== CLIP1 – CAP-Gly domain containing linker protein 1 in Chlorocebus sabaeus ==

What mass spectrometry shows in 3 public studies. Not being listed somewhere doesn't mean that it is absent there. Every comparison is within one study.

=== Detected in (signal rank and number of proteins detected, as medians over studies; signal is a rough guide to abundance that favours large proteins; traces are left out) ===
- Vero E6 cells [no. 590 of 5100 (2 studies, 540 to 630)]
- Vero E6 cells (Chlorocebus sabaeus with Severe acute respiratory syndrome coronavirus 2) [no. 630 of 5200 (2 studies, 480 to 770)]
- COS-7 cells [no. 2600 of 7900 (1 study)]